Daphnia magna APZ42_012273, Hypoxanthine-guanine phosphoribosyltransferase

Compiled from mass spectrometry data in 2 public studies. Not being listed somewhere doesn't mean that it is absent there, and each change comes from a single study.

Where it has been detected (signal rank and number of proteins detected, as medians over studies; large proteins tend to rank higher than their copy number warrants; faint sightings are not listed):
gut | #960 of 5000 (1 study)
whole body | #1000 of 4400 (1 study)
whole organism | #1000 of 2300 (1 study)